Rattus norvegicus Joining chain of multimeric IgA and IgM (Jchain)

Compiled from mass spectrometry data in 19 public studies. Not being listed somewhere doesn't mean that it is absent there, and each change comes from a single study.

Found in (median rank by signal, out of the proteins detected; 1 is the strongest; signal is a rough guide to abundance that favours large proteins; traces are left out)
intestinal fluid	no. 41 of 480 (1 study)
saliva	no. 42 of 360 (1 study)
blood serum	no. 60 of 660 (2 studies, 30 to 91)
blood plasma	no. 140 of 650 (2 studies, 110 to 160)
bronchoalveolar lavage fluid	no. 210 of 470 (1 study)
urine	no. 610 of 1900 (1 study)
colon	no. 840 of 1800 (1 study)
submandibular gland	no. 1400 of 4700 (1 study)
glomerulus	no. 2400 of 6200 (1 study)
heart	no. 2300 of 4400 (3 studies, 2100 to 2400)
liver	no. 3100 of 4600 (3 studies, 2600 to 3700)

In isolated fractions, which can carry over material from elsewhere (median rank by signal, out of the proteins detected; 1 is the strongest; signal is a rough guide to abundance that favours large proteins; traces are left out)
liver, microsomes	no. 430 of 5400 (1 study)

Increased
bile acid diet (1% w/w, 10 days) vs control diet, in colonic epithelial cells isolated from male Wistar Munich rats: 1.4-fold (n=5)
3 h after oleic acid vs before treatment, in lung tissue of rats: 3.5-fold (n=3)

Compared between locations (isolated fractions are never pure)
tubules vs glomeruli, after ex vivo perifusion, in Rattus norvegicus: 7.8-fold lower (n=3)